**Macaca fascicularis ZC2HC1A Zinc finger C2HC-type containing 1A [A0A2K5VPZ4]**

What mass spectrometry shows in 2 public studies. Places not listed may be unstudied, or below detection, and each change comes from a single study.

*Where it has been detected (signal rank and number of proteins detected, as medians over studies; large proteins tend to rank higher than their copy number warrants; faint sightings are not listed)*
  cerebral cortex; rank 2300 of 5300 (1 study)
  spinal cord; rank 2300 of 5200 (1 study)

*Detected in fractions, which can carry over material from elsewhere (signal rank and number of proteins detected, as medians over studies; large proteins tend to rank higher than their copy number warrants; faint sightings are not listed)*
  cerebral cortex, synaptosomes; rank 1500 of 7900 (1 study)